**Bos taurus Zinc finger CCCH domain-containing protein 15 (ZC3H15) [Q1RMM1]**

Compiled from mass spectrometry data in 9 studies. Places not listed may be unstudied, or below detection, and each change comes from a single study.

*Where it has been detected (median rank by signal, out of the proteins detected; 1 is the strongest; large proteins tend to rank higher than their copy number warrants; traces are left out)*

  MDBK cells (Bos taurus with Caprine alphaherpesvirus 1) [no. 680 of 3100 (1 study)]
  MDBK cells [no. 750 of 3100 (1 study)]
  endometrial epithelial cells [no. 740 of 1700 (1 study)]
  myoblasts [no. 1400 of 4800 (1 study)]
  testis [no. 1400 of 4400 (1 study)]
  blastocyst [no. 1300 of 2200 (2 studies, 1200 to 1300)]
  granulosa cells [no. 1800 of 4100 (1 study)]
  rumen epithelium [no. 1800 of 3000 (1 study)]
  kidney [no. 2500 of 5200 (1 study)]

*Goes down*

  conventional differentiation medium vs undifferentiated myoblasts in myoblast medium, in primary bovine myoblast lines derived from skeletal muscle and expanded in culture: 1.8× (n=2)